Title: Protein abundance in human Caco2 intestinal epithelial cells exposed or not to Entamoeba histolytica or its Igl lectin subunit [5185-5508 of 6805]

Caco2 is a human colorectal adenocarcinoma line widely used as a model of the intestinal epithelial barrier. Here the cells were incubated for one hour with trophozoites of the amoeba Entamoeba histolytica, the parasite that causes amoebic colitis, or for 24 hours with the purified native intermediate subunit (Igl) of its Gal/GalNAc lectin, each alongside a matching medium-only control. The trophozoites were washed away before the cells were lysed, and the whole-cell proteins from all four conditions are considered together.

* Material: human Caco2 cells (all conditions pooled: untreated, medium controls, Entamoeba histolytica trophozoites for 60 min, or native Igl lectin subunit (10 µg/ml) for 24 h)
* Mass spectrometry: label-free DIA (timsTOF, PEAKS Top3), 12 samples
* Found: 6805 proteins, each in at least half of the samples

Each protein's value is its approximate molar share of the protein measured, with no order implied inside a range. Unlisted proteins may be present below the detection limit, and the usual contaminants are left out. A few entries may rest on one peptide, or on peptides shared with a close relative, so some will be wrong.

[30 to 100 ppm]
* ABCB10
* ANKRD13A
* ATP2B4
* CCDC90B
* CEP85L
* CHLSN
* CWC27
* EFCAB14
* ERICH1
* FAM3C
* FBXW9
* FRMD4A
* GCHFR
* GGCX
* GOLM1
* GSKIP
* GTPBP2
* HDAC6
* IPMK
* METTL17
* MINK1
* MRPS18A
* MRPS25
* MTCH1
* NDUFAF7
* NUP88
* PPP2R2B
* PRKRA
* PWP2
* SETD1B
* SETD7
* SLC25A15
* SLC25A32
* SMG6
* SNX27
* SRGAP1
* THUMPD2
* TMEM106B
* TMX1
* TNFAIP8
* TYW3
* UBTD2
* WDR13

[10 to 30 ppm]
* ACTR3B
* ADCY9
* AGGF1
* AGTRAP
* AJUBA
* AK6
* AKTIP
* AMOTL2
* ANKRD49
* ANKRD50
* AP4S1
* ARF6
* ARHGAP19
* ARHGAP39
* ARHGEF10
* ARL6IP4
* ATAD2B
* ATAD3A
* ATG12
* ATP13A3
* ATP2B2
* ATP6V0C
* ATP6V1F
* AVIL
* BCR
* BIRC2
* BPNT2
* CADM1
* CAMK2D
* CCDC102A
* CCDC106
* CCDC86
* CCPG1
* CDC40
* CDC45
* CDCA3
* CEP135
* CEP44
* CEP76
* CFAP36
* CGAS
* CHDH
* CHFR
* CHST3
* CKMT1A
* CMTR2
* COA3
* COG7
* COMMD10
* COQ5
* CRACD
* CRIPT
* CSPP1
* CUL7
* CUL9
* CUSTOS
* CYB5R4
* DBT
* DCTN6
* DDC
* DDHD2
* DDX11
* DENND5B
* DGKA
* DHODH
* DHX57
* DNASE2
* DTX3L
* EPB41L5
* EPHA5
* EPS8L1
* ERBIN
* ERCC8
* ERG28
* ERMP1
* EVC2
* EXTL3
* FAM120C
* FAM76B
* FBF1
* FBXL8
* FBXW11
* FDX2
* FGFR4
* FTL
* FTSJ1
* GHDC
* GOLPH3L
* GON4L
* GOSR1
* GRAMD1A
* HAUS7
* HCFC2
* HDAC5
* HDAC7
* HDDC3
* HIRIP3
* HPS5
* IDNK
* IFRD1
* IFT70B
* IKBKB
* INTS12
* ITPK1
* ITPKC
* JADE1
* JCAD
* KBTBD2
* KIF5C
* KLHDC2
* KLHL26
* LGALS1
* LPIN3
* LRRC42
* LRRC59
* LRRC8A
* MAGT1
* MAN2C1
* MAP3K4
* MAP3K7
* MAP4K5
* MAPRE2
* MARK3
* MCM3AP
* MED13
* MED13L
* MED15
* MED23
* METTL26
* MICU1
* MIOS
* MMAB
* MN1
* MOB2
* MPC2
* MPP7
* MRPL18
* MTCL2
* MTNAP1
* N4BP2
* NBEA
* NCAPD3
* NEO1
* NFX1
* NHP2
* NINL
* NMI
* NPHP4
* NRF1
* NRIP1
* NUFIP1
* OSTF1
* PAGR1
* PALM
* PCBP3
* PCLAF
* PDP2
* PFKFB3
* PHC1
* PHF12
* PICK1
* PNPLA6
* POLR3K
* POP4
* PPP1R11
* PPP1R35
* PPP2CB
* PPP3CA
* PRKCB
* PRKCQ
* PRSS8
* PSIP1
* PTGS1
* PTPN3
* PVR
* Q9BZD3
* RAB3IP
* RAB6C
* RAB6D
* RABL3
* RAD54B
* RAD54L
* RBFA
* RBKS
* RBM46
* REXO1
* RFX1
* RHOC
* RHOG
* RNF181
* RP2
* RPL3L
* RPLP0P6
* RPP14
* RPS26P11
* RPS6KB2
* RRN3P2
* RSPRY1
* RTN4IP1
* S100A14
* SACM1L
* SAG
* SCRN1
* SDF2
* SDF2L1
* SESN2
* SETD1A
* SH3BP4
* SH3BP5L
* SHROOM3
* SIPA1L3
* SKP2
* SLC16A1
* SLC25A13
* SLC25A18
* SLC25A25
* SLC25A4
* SLC39A10
* SLC7A11
* SLC7A2
* SLFN11
* SLFN13
* SMAD3
* SMARCD2
* SNX17
* SPC25
* SPG21
* SPICE1
* SPOUT1
* STAT6
* STEAP4
* STXBP5
* SUMO3
* SYNPO
* SYVN1
* TAF7
* TANC2
* TBC1D31
* TBC1D8B
* TIMELESS
* TIMM50
* TIMM8A
* TMA7
* TMC5
* TMEM214
* TMEM87A
* TRA2A
* TRABD
* TRMT44
* TTC13
* TUBG1
* TXNL4A
* TYSND1
* UBE2F
* UGCG
* UMAD1
* USP9Y
* VCPKMT
* VPS39
* VRK2
* VTI1A
* WASF1
* WASHC1
* WDR47
* WDR81
* WDSUB1
* WEE1
* WNK3
* XPA
* YES1
* YOD1
* YTHDF1
* YTHDF2
* ZC3H4
* ZCCHC2
* ZFC3H1
* ZFPL1
* ZMAT5
* ZNF511
* ZSWIM8
* ZSWIM9